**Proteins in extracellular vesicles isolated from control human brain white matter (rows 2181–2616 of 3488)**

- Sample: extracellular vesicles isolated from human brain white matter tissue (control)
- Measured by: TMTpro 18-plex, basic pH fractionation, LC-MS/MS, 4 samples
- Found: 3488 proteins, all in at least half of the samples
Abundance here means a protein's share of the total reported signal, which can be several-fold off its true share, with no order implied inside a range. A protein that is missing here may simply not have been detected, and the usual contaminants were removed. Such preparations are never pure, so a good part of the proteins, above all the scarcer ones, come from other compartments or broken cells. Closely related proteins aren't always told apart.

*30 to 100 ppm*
gene_name	protein_name	usual_location
ABHD16A	Alpha/beta hydrolase domain-containing protein 16A	
ACADSB	Short/branched chain specific acyl-CoA dehydrogenase, mitochondrial	mitochondrion
ACHE	Acetylcholinesterase	synapse and secreted
ACY3	N-acyl-aromatic-L-amino acid amidohydrolase (carboxylate-forming)	apical cell membrane and cytoplasm
ADAM15	Disintegrin and metalloproteinase domain-containing protein 15	endomembrane system and cell junction
ADCYAP1R1	Pituitary adenylate cyclase-activating polypeptide type I receptor	cell membrane
ADGRL1	Adhesion G protein-coupled receptor L1	cell membrane and cell projection
ADPRS	ADP-ribosylhydrolase ARH3	nucleus and cytoplasm
ADRM1	Proteasomal ubiquitin receptor ADRM1	cytoplasm and nucleus
ADSL	Adenylosuccinate lyase	
ADSS1	Adenylosuccinate synthetase isozyme 1	cytoplasm
AGAP1	Arf-GAP with GTPase, ANK repeat and PH domain-containing protein 1	
AGAP2	Arf-GAP with GTPase, ANK repeat and PH domain-containing protein 2	cytoplasm and nucleus
AGAP3	Arf-GAP with GTPase, ANK repeat and PH domain-containing protein 3	
AGFG2	Arf-GAP domain and FG repeat-containing protein 2	
AIDA	Axin interactor, dorsalization-associated protein	
AIF1	Allograft inflammatory factor 1	
AK4	Adenylate kinase 4, mitochondrial	mitochondrion
ALDH1A2	Retinal dehydrogenase 2	
AMER2	APC membrane recruitment protein 2	cell membrane
ANKRD13D	Ankyrin repeat domain-containing protein 13D	cell membrane and late endosome
AP3B1	AP-3 complex subunit beta-1	cytoplasmic vesicle and clathrin-coated vesicle membrane
APBA1	Amyloid-beta A4 precursor protein-binding family A member 1	cytoplasm and perinuclear region
APOL2	Apolipoprotein L2	cytoplasm
APPL2	DCC-interacting protein 13-beta	early endosome membrane and nucleus
ARFGAP1	ADP-ribosylation factor GTPase-activating protein 1	
ARFIP1	Arfaptin-1	Golgi
ARG1	Arginase-1	cytoplasm and cytoplasmic granule
ARHGDIB	Rho GDP-dissociation inhibitor 2	
ARHGEF7	Rho guanine nucleotide exchange factor 7	
ARL2	ADP-ribosylation factor-like protein 2	mitochondrion and cytoplasm
ARMCX3	Armadillo repeat-containing X-linked protein 3	mitochondrion and cytoplasm
ASL	Argininosuccinate lyase	
ASPH	Aspartyl/asparaginyl beta-hydroxylase	endoplasmic reticulum and sarcoplasmic reticulum membrane
ASPSCR1	Tether containing UBX domain for GLUT4	endomembrane system and endoplasmic reticulum
ASTN1	Astrotactin-1	cell membrane and perikaryon
ATP12A	Potassium-transporting ATPase alpha chain 2	apical cell membrane
ATP5IF1	ATPase inhibitor, mitochondrial	mitochondrion
ATP5MK	ATP synthase F(0) complex subunit k, mitochondrial	mitochondrion
ATPAF2	ATP synthase mitochondrial F1 complex assembly factor 2	mitochondrion
B3GLCT	Beta-1,3-glucosyltransferase	endoplasmic reticulum
BABAM1	BRISC and BRCA1-A complex member 1	cytoplasm and nucleus
BABAM2	BRISC and BRCA1-A complex member 2	cytoplasm and nucleus
BCAP29	B-cell receptor-associated protein	
BCAT1	Branched-chain-amino-acid aminotransferase, cytosolic	cytoplasm
BCHE	Carboxylic ester hydrolase	
BDH1	D-beta-hydroxybutyrate dehydrogenase, mitochondrial	mitochondrion
BID	BH3-interacting domain death agonist	cytoplasm and mitochondrion
BMPR2	Bone morphogenetic protein receptor type-2	cell membrane
BRSK1	Serine/threonine-protein kinase BRSK1	cytoplasm and nucleus
BSCL2	Seipin	
BST2	Bone marrow stromal antigen 2	Golgi and cell membrane
BTN2A1	Butyrophilin subfamily 2 member A1	membrane
C1orf198	Uncharacterized protein C1orf198	cytoplasm
C5	Complement C5	secreted and target cell membrane
CALU	Calumenin	endoplasmic reticulum and Golgi
CAMK1D	Calcium/calmodulin-dependent protein kinase type 1D	
CAMK4	Calcium/calmodulin-dependent protein kinase type IV	cytoplasm and nucleus
CAMKK1	Calcium/calmodulin-dependent protein kinase kinase 1	cytoplasm and nucleus
CAMSAP2	Calmodulin-regulated spectrin-associated protein 2	cytoplasm and cytoskeleton
CARMIL2	Capping protein, Arp2/3 and myosin-I linker protein 2	cytoplasm and cytoskeleton
CBX1	Chromobox protein homolog 1	
CC2D1A	Coiled-coil and C2 domain-containing protein 1A	cytoplasm and nucleus
CCDC22	Coiled-coil domain-containing protein 22	endosome and cytoplasm
CCS	Copper chaperone for superoxide dismutase	
CD53	Leukocyte surface antigen CD53	cell membrane and cell junction
CD58	Lymphocyte function-associated antigen 3	cell membrane
CD5L	CD5 antigen-like	secreted and cytoplasm
CELSR2	Cadherin EGF LAG seven-pass G-type receptor 2	cell membrane
CHGB	Secretogranin-1	secreted
CHMP4A	Charged multivesicular body protein 4a	
CKAP4	Cytoskeleton-associated protein 4	endoplasmic reticulum and cell membrane
CLEC16A	Protein CLEC16A	endosome membrane and lysosome
CLEC2L	C-type lectin domain family 2 member L	
CLIP1	CAP-Gly domain-containing linker protein 1	cytoplasm and cytoskeleton
CNTN3	Contactin-3	cell membrane
CNTNAP4	Contactin-associated protein-like 4	presynaptic cell membrane
COL6A1	Collagen alpha-1(VI) chain	
COPA	Coatomer subunit alpha	cytoplasm and Golgi
COPG1	Coatomer subunit gamma-1	cytoplasm and Golgi
CPNE7	Copine-7	cytoplasm and nucleus
CPNE8	Copine-8	
CPSF6	Cleavage and polyadenylation specificity factor subunit 6	
CTSC	Dipeptidyl peptidase 1	lysosome
CXADR	Coxsackievirus and adenovirus receptor	cell membrane and basolateral cell membrane
CXCL12	Stromal cell-derived factor 1	secreted
CYC1	Cytochrome c1, heme protein, mitochondrial	mitochondrion
DCPS	m7GpppX diphosphatase	cytoplasm and nucleus
DDOST	Dolichyl-diphosphooligosaccharide--protein glycosyltransferase 48 kDa subunit	endoplasmic reticulum
DEK	Protein DEK	
DHRS11	Dehydrogenase/reductase SDR family member 11	secreted
DHRS7	Dehydrogenase/reductase SDR family member 7	endoplasmic reticulum
DHX9	ATP-dependent RNA helicase A	nucleus and nucleoplasm
DIABLO	Diablo IAP-binding mitochondrial protein	mitochondrion and cytoplasm
DLGAP4	Disks large-associated protein 4	membrane
DNAJC8	DnaJ homolog subfamily C member 8	nucleus
DNER	Delta and Notch-like epidermal growth factor-related receptor	cell membrane
DOCK1	Dedicator of cytokinesis protein 1	
DOCK3	Dedicator of cytokinesis protein 3	cytoplasm
DOCK5	Dedicator of cytokinesis protein 5	cytoplasm and cell membrane
DTD1	D-aminoacyl-tRNA deacylase 1	nucleus and cytoplasm
DYSF	Dysferlin	cell membrane and sarcolemma
ECM1	Extracellular matrix protein 1	secreted and extracellular space
ECPAS	Proteasome adapter and scaffold protein ECM29	
EIF4A3	Eukaryotic initiation factor 4A-III	nucleus and cytoplasm
EIF4G1	Eukaryotic translation initiation factor 4 gamma 1	
ENO3	Beta-enolase	cytoplasm
ENPP4	Bis(5'-adenosyl)-triphosphatase ENPP4	cell membrane
ERGIC1	Endoplasmic reticulum-Golgi intermediate compartment protein 1	endoplasmic reticulum and Golgi
ESYT2	Extended synaptotagmin-2	
ETHE1	Persulfide dioxygenase ETHE1, mitochondrial	
F8W031	DUF3456 domain-containing protein	
FAM177A1	Protein FAM177A1	
FAM234A	Protein FAM234A	membrane
FBXL18	F-box/LRR-repeat protein 18	
FCSK	L-fucose kinase	
FGF12	Fibroblast growth factor 12	nucleus
FKBP5	Peptidyl-prolyl cis-trans isomerase FKBP5	cytoplasm and nucleus
FMN2	Formin-2	cytoplasm and cytoskeleton
FXYD7	FXYD domain-containing ion transport regulator	
GAB1	GRB2-associated-binding protein 1	
GABRA1	Gamma-aminobutyric acid receptor subunit alpha-1	postsynaptic cell membrane and cell membrane
GAD2	Glutamate decarboxylase 2	cytoplasm and cytosol
GART	Trifunctional purine biosynthetic protein adenosine-3	
GBA	Glucosylceramidase	
GBA2	Non-lysosomal glucosylceramidase	endoplasmic reticulum and Golgi
GBP1	Guanylate-binding protein 1	cytoplasmic vesicle membrane and Golgi
GNG11	Guanine nucleotide-binding protein G(I)/G(S)/G(O) subunit gamma-11	cell membrane
GOLGA7B	Golgin subfamily A member 7B	cell membrane and Golgi
GPCPD1	Glycerophosphocholine phosphodiesterase GPCPD1	cytoplasm and cytosol
GRIA1	Glutamate receptor 1	cell membrane and endoplasmic reticulum
GRIA3	Glutamate receptor 3	cell membrane and postsynaptic cell membrane
GRID1	Glutamate receptor ionotropic, delta-1	postsynaptic cell membrane
GRIN1	Glutamate receptor	
GRIN2B	Glutamate receptor ionotropic, NMDA 2B	cell membrane and postsynaptic cell membrane
H2AC21	Histone H2A type 2-B	nucleus and chromosome
HCFC1	Host cell factor 1	cytoplasm and nucleus
HCN2	Potassium/sodium hyperpolarization-activated cyclic nucleotide-gated channel 2	cell membrane
HDDC2	5'-deoxynucleotidase HDDC2	
HDGFL3	Hepatoma-derived growth factor-related protein 3	nucleus
HECTD3	E3 ubiquitin-protein ligase HECTD3	cytoplasm and perinuclear region
HMGCL	Hydroxymethylglutaryl-CoA lyase, mitochondrial	mitochondrion and peroxisome
HMGCS1	Hydroxymethylglutaryl-CoA synthase, cytoplasmic	cytoplasm
HMOX1	Heme oxygenase 1	endoplasmic reticulum
HNRNPH1	Heterogeneous nuclear ribonucleoprotein H	
HNRNPH3	Heterogeneous nuclear ribonucleoprotein H3	nucleus
HOOK3	Protein Hook homolog 3	cytoplasm and cytoskeleton
HSD17B11	Estradiol 17-beta-dehydrogenase 11	endoplasmic reticulum and lipid droplet
HSP90AB4P	Putative heat shock protein HSP 90-beta 4	cytoplasm
HSPB8	Heat shock protein beta-8	cytoplasm and nucleus
HSPBP1	Hsp70-binding protein 1	
IGKV2-30	Immunoglobulin kappa variable 2-30	secreted and cell membrane
IGLV3-21	Immunoglobulin lambda variable 3-21	secreted and cell membrane
ILK	59 kDa serine/threonine-protein kinase	
ITCH	E3 ubiquitin-protein ligase	
ITFG1	T-cell immunomodulatory protein	secreted and membrane
KATNB1	Katanin p80 WD40 repeat-containing subunit B1	cytoplasm and cytoskeleton
KCNC3	Potassium voltage-gated channel subfamily C member 3	
KGD4	Alpha-ketoglutarate dehydrogenase component 4	mitochondrion
KPNA4	Importin subunit alpha-3	cytoplasm and nucleus
L2HGDH	L-2-hydroxyglutarate dehydrogenase, mitochondrial	mitochondrion
LAMTOR1	Ragulator complex protein LAMTOR1	lysosome and late endosome membrane
LAMTOR2	Ragulator complex protein LAMTOR2	late endosome membrane and lysosome
LARS1	Leucyl-tRNA synthetase	
LGALS8	Galectin-8	cytoplasmic vesicle and cytoplasm
LILRB1	Leukocyte immunoglobulin-like receptor subfamily B member 1	
LIN7C	Protein lin-7 homolog C	cell membrane and basolateral cell membrane
LNPEP	Leucyl-cystinyl aminopeptidase	cell membrane and secreted
LONP1	Lon protease homolog, mitochondrial	
LPCAT2	Lysophosphatidylcholine acyltransferase 2	endoplasmic reticulum and Golgi
LRFN3	Leucine-rich repeat and fibronectin type-III domain-containing protein 3	cell membrane and cell projection
LRP4	Low-density lipoprotein receptor-related protein 4	cell membrane
LRRC40	Leucine-rich repeat-containing protein 40	
LRSAM1	E3 ubiquitin-protein ligase LRSAM1	
LSM8	U6 snRNA-associated Sm-like protein LSm8	nucleus
MADD	MAP kinase-activating death domain protein	
MAP1S	Microtubule-associated protein 1S	nucleus and cytoplasm
MAP3K10	Mitogen-activated protein kinase kinase kinase 10	
MAP7D1	MAP7 domain-containing protein 1	cytoplasm and cytoskeleton
MAP7D2	MAP7 domain-containing protein 2	cytoplasm and cytoskeleton
MARS1	Methionine--tRNA ligase, cytoplasmic	cytoplasm and cytosol
MBOAT7	Membrane-bound acylglycerophosphatidylinositol O-acyltransferase MBOAT7	endoplasmic reticulum
MCTS1	Malignant T-cell-amplified sequence 1	cytoplasm
MECR	Enoyl-[acyl-carrier-protein] reductase, mitochondrial	mitochondrion and cytoplasm
MESD	LRP chaperone MESD	endoplasmic reticulum
MGRN1	E3 ubiquitin-protein ligase MGRN1	
MGST1	Microsomal glutathione S-transferase 1	endoplasmic reticulum and mitochondrion
MICAL3	[F-actin]-monooxygenase MICAL3	cytoplasm and cell cortex
MINDY1	Ubiquitin carboxyl-terminal hydrolase MINDY-1	
MLEC	Malectin	endoplasmic reticulum
MPZL1	Myelin protein zero-like protein 1	membrane
MT1X	Metallothionein-1X	
MTARC1	Mitochondrial amidoxime-reducing component 1	mitochondrion and membrane
MTCH2	Mitochondrial carrier homolog 2	mitochondrion
MTDH	Protein LYRIC	endoplasmic reticulum and nucleus
MYO1E	Unconventional myosin-Ie	cytoplasm and cytoskeleton
NACA	Nascent polypeptide-associated complex subunit alpha	
NAPRT	Nicotinate phosphoribosyltransferase	cytoplasm and cytosol
NCEH1	Neutral cholesterol ester hydrolase 1	
NDUFA12	NADH dehydrogenase [ubiquinone] 1 alpha subcomplex subunit 12	mitochondrion
NDUFB3	NADH dehydrogenase [ubiquinone] 1 beta subcomplex subunit 3	mitochondrion
NDUFS8	NADH dehydrogenase [ubiquinone] iron-sulfur protein 8, mitochondrial	mitochondrion
NIBAN2	Protein Niban 2	cytoplasm and cytosol
NISCH	Nischarin	cell membrane and cytoplasm
NLGN2	Neuroligin-2	cell membrane and postsynaptic cell membrane
NOVA1	RNA-binding protein Nova-1	nucleus
NRBP1	Nuclear receptor-binding protein	cytoplasm and cell cortex
NRDC	Nardilysin	
NT5C2	Cytosolic purine 5'-nucleotidase	cytoplasm and cytosol
NTNG1	Netrin-G1	cell membrane
NTRK3	Tyrosine-protein kinase receptor	
OGFRL1	Opioid growth factor receptor-like protein 1	
OPLAH	5-oxoprolinase	cytoplasm and cytosol
OSBPL1A	Oxysterol-binding protein-related protein 1	late endosome
PACS2	Phosphofurin acidic cluster sorting protein 2	endoplasmic reticulum and mitochondrion
PAIP1	Polyadenylate-binding protein-interacting protein 1	cytoplasm
PAM	Peptidylamidoglycolate lyase	
PCDH10	Protocadherin-10	cell membrane
PCNP	PEST proteolytic signal-containing nuclear protein	nucleus
PDK2	[Pyruvate dehydrogenase (acetyl-transferring)] kinase isozyme 2, mitochondrial	mitochondrion
PDPK1	3-phosphoinositide-dependent protein kinase 1	cytoplasm and nucleus
PGRMC2	Membrane-associated progesterone receptor component 2	membrane and nucleus
PHPT1	14 kDa phosphohistidine phosphatase	cytoplasm
PHYHD1	Phytanoyl-CoA dioxygenase domain-containing protein 1	
PIK3C2A	Phosphatidylinositol 4-phosphate 3-kinase C2 domain-containing subunit alpha	cell membrane and cytoplasmic vesicle
PLBD2	Putative phospholipase B-like 2	lysosome
PLCD3	1-phosphatidylinositol 4,5-bisphosphate phosphodiesterase delta-3	membrane and cytoplasm
PLCH1	Phosphoinositide phospholipase C	
PLCXD3	PI-PLC X domain-containing protein 3	cytoplasm
PLTP	Phospholipid transfer protein	secreted and nucleus
PLXNC1	Plexin-C1	membrane
PPBP	Platelet basic protein	secreted
PPCS	Phosphopantothenate--cysteine ligase	
PPEF1	Serine/threonine-protein phosphatase with EF-hands 1	
PPID	Peptidyl-prolyl cis-trans isomerase D	cytoplasm and nucleus
PPIL1	Peptidyl-prolyl cis-trans isomerase-like 1	nucleus
PPIL3	Peptidyl-prolyl cis-trans isomerase-like 3	
PPM1B	Protein-serine/threonine phosphatase	
PPP1R14A	Protein phosphatase 1 regulatory subunit 14A	cytoplasm
PPP2R2D	Serine/threonine-protein phosphatase 2A 55 kDa regulatory subunit B delta isoform	cytoplasm
PPP6C	Serine/threonine-protein phosphatase 6 catalytic subunit	mitochondrion and cytoplasm
PRAF2	PRA1 family protein 2	endosome membrane
PRKG1	cGMP-dependent protein kinase 1	cytoplasm
PRRT3	Proline-rich transmembrane protein 3	membrane
PRTN3	Myeloblastin	
PRUNE2	Protein prune homolog 2	cytoplasm
PSMD10	26S proteasome non-ATPase regulatory subunit 10	
PSMD14	26S proteasome non-ATPase regulatory subunit 14	
PSMD9	26S proteasome non-ATPase regulatory subunit 9	
PSME2	Proteasome activator complex subunit 2	
PSPC1	Paraspeckle component 1	nucleus and nucleolus
PSPH	O-phosphoserine phosphohydrolase	
PTN	Pleiotrophin	secreted
PTPMT1	Phosphatidylglycerophosphatase and protein-tyrosine phosphatase 1	mitochondrion
PTPRJ	Protein-tyrosine-phosphatase	
PTPRS	Receptor-type tyrosine-protein phosphatase S	cell membrane and cell projection
RAB22A	Ras-related protein Rab-22A	endosome membrane and cell membrane
RAB6C	Ras-related protein Rab-6C	nucleus and cytoplasm
RAB9A	Ras-related protein Rab-9A	cell membrane and endoplasmic reticulum
RABGEF1	Rab5 GDP/GTP exchange factor	
RAP1GAP2	Rap1 GTPase-activating protein 2	cytoplasm and perinuclear region
RAP2C	Ras-related protein Rap-2c	cytoplasm and recycling endosome membrane
RASA1	Ras GTPase-activating protein 1	cytoplasm
RCC2	Protein RCC2	nucleus and nucleolus
RECQL	ATP-dependent DNA helicase Q1	nucleus
RELCH	RAB11-binding protein RELCH	
RELL1	RELT-like protein 1	cell membrane
RETN	Resistin	secreted
RETREG2	Reticulophagy regulator 2	endoplasmic reticulum
RGS7	Regulator of G-protein signaling 7	cytoplasm and cytosol
RHOC	Rho-related GTP-binding protein RhoC	
RMC1	Regulator of MON1-CCZ1 complex	
RNF7	RING-box protein 2	cytoplasm and nucleus
RPE	Ribulose-phosphate 3-epimerase	
RPL21	Large ribosomal subunit protein eL21	cytoplasm and cytosol
RPL24	Large ribosomal subunit protein eL24	cytoplasm
RPL27	Large ribosomal subunit protein eL27	cytoplasm and cytosol
RPL34	Large ribosomal subunit protein eL34	cytoplasm and cytosol
RPL36A	60S ribosomal protein L36a	
RPL37A	Large ribosomal subunit protein eL43	cytoplasm
RPL5	60S ribosomal protein L5	
RPS17	40S ribosomal protein S17	
RRAS2	Ras-related protein R-Ras2	cell membrane and Golgi
RUSF1	RUS family member 1	
S100A16	Protein S100-A16	nucleus and nucleolus
SAA2	Serum amyloid A-2 protein	secreted
SCAMP2	Secretory carrier-associated membrane protein 2	Golgi and recycling endosome membrane
SCFD1	Sec1 family domain-containing protein 1	
SCG3	Secretogranin-3	cytoplasmic vesicle and secretory vesicle
SCG5	C-terminal peptide	
SCN2A	Sodium channel protein type 2 subunit alpha	cell membrane
SCYL2	SCY1-like protein 2	
SEC62	Translocation protein SEC62	
SEZ6L	Seizure 6-like protein	
SF1	Splicing factor 1	nucleus
SF3B2	Splicing factor 3B subunit 2	
SGTB	Small glutamine-rich tetratricopeptide repeat-containing protein beta	
SH3GLB1	Endophilin-B1	cytoplasm and Golgi
SHISA4	Protein shisa-4	membrane
SLC16A3	Monocarboxylate transporter 4	cell membrane and basolateral cell membrane
SLC22A17	Solute carrier family 22 member 17	cell membrane and vacuole
SLC2A5	Solute carrier family 2, facilitated glucose transporter member 5	apical cell membrane and cell membrane
SLC39A12	Zinc transporter ZIP12	membrane
SLC4A3	Anion exchange protein 3	cell membrane
SLC6A11	Sodium- and chloride-dependent GABA transporter 3	cell membrane
SLC6A12	Sodium- and chloride-dependent betaine transporter	basolateral cell membrane and cell membrane
SNAP29	Synaptosomal-associated protein 29	cytoplasm and Golgi
SNAPIN	SNARE-associated protein Snapin	membrane and cytoplasm
SNRPG	Small nuclear ribonucleoprotein G	
SORBS1	Sorbin and SH3 domain-containing protein 1	cell junction and adherens junction
SORCS2	VPS10 domain-containing receptor SorCS2	cell membrane and cell projection
SPART	Spartin	cytoplasm and midbody
SPON1	Spondin-1	secreted and extracellular space
SRGAP3	SLIT-ROBO Rho GTPase-activating protein 3	
SRP68	Signal recognition particle subunit SRP68	cytoplasm and nucleus
SRSF1	Serine/arginine-rich splicing factor 1	
SSR1	Signal sequence receptor subunit alpha	
STAB1	Stabilin-1	membrane
STK39	STE20/SPS1-related proline-alanine-rich protein kinase	cytoplasm and nucleus
STMN3	Stathmin-3	Golgi and cell projection
STON2	Stonin-2	cytoplasm and membrane
STX4	Syntaxin-4	cell membrane and cell projection
STX6	Syntaxin-6	Golgi and recycling endosome membrane
STXBP3	Syntaxin-binding protein 3	cytoplasm and cytosol
SUOX	Sulfite oxidase, mitochondrial	mitochondrion
SURF4	Surfeit locus protein 4	endoplasmic reticulum and Golgi
SWAP70	Switch-associated protein 70	cytoplasm and cell membrane
SYNGAP1	Ras/Rap GTPase-activating protein SynGAP	
SYNGR2	Synaptogyrin-2	cytoplasmic vesicle membrane and cytoplasmic vesicle
SYNPO	Synaptopodin	cytoplasm and cytoskeleton
SYT11	Synaptotagmin-11	cytoplasmic vesicle membrane and perikaryon
TBC1D13	TBC1 domain family member 13	membrane and cytoplasm
TBXAS1	HCG14925, isoform CRA_a	
TECR	Very-long-chain enoyl-CoA reductase	endoplasmic reticulum
THTPA	Thiamine-triphosphatase	cytoplasm
THUMPD1	THUMP domain-containing protein 1	
TIAL1	Nucleolysin TIAR	nucleus and cytoplasm
TMBIM1	Protein lifeguard 3	
TMED10	Transmembrane emp24 domain-containing protein 10	endoplasmic reticulum and Golgi
TMEM132E	Transmembrane protein 132E	
TMEM33	Transmembrane protein 33	endoplasmic reticulum and melanosome
TMX1	Thioredoxin-related transmembrane protein 1	endoplasmic reticulum and mitochondrion
TMX3	Protein disulfide-isomerase TMX3	endoplasmic reticulum
TNS2	Tensin-2	cell junction and focal adhesion
TOP1	DNA topoisomerase 1	nucleus and nucleolus
TP53I3	Quinone oxidoreductase PIG3	
TPRG1L	Tumor protein p63-regulated gene 1-like protein	cytoplasmic vesicle and secretory vesicle
TRA2B	Transformer-2 protein homolog beta	nucleus
TTC7B	Tetratricopeptide repeat protein 7B	cytoplasm and cytosol
TTR	Transthyretin	
TUBB1	Tubulin beta-1 chain	cytoplasm and cytoskeleton
U2AF2	Splicing factor U2AF 65 kDa subunit	nucleus
U2SURP	U2 snRNP-associated SURP motif-containing protein	nucleus
UAP1	UDP-N-acetylhexosamine pyrophosphorylase	cytoplasm and cytosol
UFC1	Ubiquitin-fold modifier-conjugating enzyme 1	
UFD1	Ubiquitin recognition factor in ER-associated degradation protein 1	nucleus and cytoplasm
USP12	Ubiquitin carboxyl-terminal hydrolase 12	nucleus and cytoplasm
USP15	Ubiquitin carboxyl-terminal hydrolase 15	cytoplasm and nucleus
VASN	Vasorin	membrane and secreted
VBP1	Prefoldin subunit 3	cytoplasm and nucleus
VPS45	Vacuolar protein sorting-associated protein 45	
VTI1B	Vesicle transport through interaction with t-SNAREs homolog 1B	early endosome membrane and late endosome membrane
WIPI2	WD repeat domain phosphoinositide-interacting protein 2	preautophagosomal structure membrane
WNK1	Non-specific serine/threonine protein kinase	

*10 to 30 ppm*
gene	protein	usual_location
ABR	Active breakpoint cluster region-related protein	cell projection and dendritic spine
AIFM3	Apoptosis-inducing factor 3	mitochondrion
AIMP2	Aminoacyl tRNA synthase complex-interacting multifunctional protein 2	cytoplasm and cytosol
AMDHD2	N-acetylglucosamine-6-phosphate deacetylase	
B2M	Beta-2-microglobulin	
BZW1	Basic leucine zipper and W2 domain-containing protein 1	
C15orf38-AP3S2	Arpin	
CDC42EP1	Cdc42 effector protein 1	endomembrane system and cytoplasm
CDC42EP4	Cdc42 effector protein 4	endomembrane system and cytoplasm
CHML	Rab proteins geranylgeranyltransferase component A 2	cytoplasm and cytosol
CMIP	C-Maf-inducing protein	nucleus and cytoplasm
COL6A2	Collagen alpha-2(VI) chain	secreted and extracellular space
CPSF7	Cleavage and polyadenylation specificity factor subunit 7	nucleus and cytoplasm
CRYZL1	Quinone oxidoreductase-like protein 1	early endosome
DFFA	DNA fragmentation factor subunit alpha	cytoplasm
DLGAP1	Discs, large (Drosophila) homolog-associated protein 1, isoform CRA_e	
DNAJC11	DnaJ homolog subfamily C member 11	mitochondrion
EIF2AK2	Interferon-induced, double-stranded RNA-activated protein kinase	cytoplasm and nucleus
EIF3E	Eukaryotic translation initiation factor 3 subunit E	
ELP1	Elongator complex protein 1	
EML1	Echinoderm microtubule-associated protein-like 1	
EXOC5	Exocyst complex component 5	
GABRB2	Gamma-aminobutyric acid receptor subunit beta-2	
GFPT1	Glutamine--fructose-6-phosphate transaminase (isomerizing)	
GIT1	ARF GTPase-activating protein GIT1	
GPC4	Glypican-4	cell membrane and secreted
GPR37	Prosaposin receptor GPR37	cell projection and dendrite
GRPEL1	GrpE protein homolog 1, mitochondrial	mitochondrion
GSKIP	GSK3B-interacting protein	cytoplasm and nucleus
HDGFL2	Hepatoma-derived growth factor-related protein 2	nucleus and cytoplasm
IL16	Pro-interleukin-16	secreted and cytoplasm
IQSEC1	IQ motif and SEC7 domain-containing protein 1	cytoplasm and nucleus
JMJD7	Bifunctional peptidase and (3S)-lysyl hydroxylase JMJD7	nucleus and cytoplasm
KCNH1	Potassium voltage-gated channel subfamily H member 1	
LSM7	U6 snRNA-associated Sm-like protein LSm7	nucleus
MARK2	Serine/threonine-protein kinase MARK2	
MTCH1	Mitochondrial carrier homolog 1	mitochondrion
NDUFB10	Complex I-PDSW	
NONO	Non-POU domain-containing octamer-binding protein	
NOS1	Nitric oxide synthase	
NRIP2	Nuclear receptor-interacting protein 2	
OLFM3	Noelin-3	secreted and synapse
OSGEP	tRNA N6-adenosine threonylcarbamoyltransferase	cytoplasm and nucleus
PFKFB2	6-phosphofructo-2-kinase/fructose-2,6-bisphosphatase 2	
PMPCA	Mitochondrial-processing peptidase subunit alpha	mitochondrion
PPM1F	Protein phosphatase 1F	
PPP1CC	Serine/threonine-protein phosphatase PP1-gamma catalytic subunit	cytoplasm and nucleus
PPP1R1B	DARPP-32	
PRR36	Proline-rich protein 36	
PSIP1	PC4 and SFRS1-interacting protein	nucleus
QARS1	Glutamine--tRNA ligase	cytoplasm and cytosol
RAB39B	Ras-related protein Rab-39B	cell membrane and cytoplasmic vesicle membrane
RENBP	GlcNAc 2-epimerase	
RNASET2	Ribonuclease T2	
RPS4Y1	Small ribosomal subunit protein eS4, Y isoform 1	
RPS5	40S ribosomal protein S5	
SLIRP	SRA stem-loop-interacting RNA-binding protein, mitochondrial	
SPN	Leukosialin	membrane and cell projection
SPTA1	Spectrin alpha chain, erythrocytic 1	cytoplasm and cytoskeleton
SV2C	Synaptic vesicle glycoprotein 2C	cytoplasmic vesicle and secretory vesicle
THBS1	Thrombospondin-1	secreted and cell surface
TIGAR	Fructose-2,6-bisphosphatase TIGAR	cytoplasm and nucleus
TIMP1	Metalloproteinase inhibitor 1	secreted
TIMP3	Metalloproteinase inhibitor 3	secreted and extracellular space
TMPO	Lamina-associated polypeptide 2, isoforms beta/gamma	
TRHDE	Thyrotropin-releasing hormone-degrading ectoenzyme	membrane
UBE2D3	Ubiquitin-conjugating enzyme E2 D3	cell membrane and endosome membrane
UBE2R2	Ubiquitin-conjugating enzyme E2 R2	
UBE3A	Ubiquitin-protein ligase E3A	
UFM1	Ubiquitin-fold modifier 1	
UPF1	Regulator of nonsense transcripts 1	cytoplasm and p-body
UQCRH	Cytochrome b-c1 complex subunit 6, mitochondrial	mitochondrion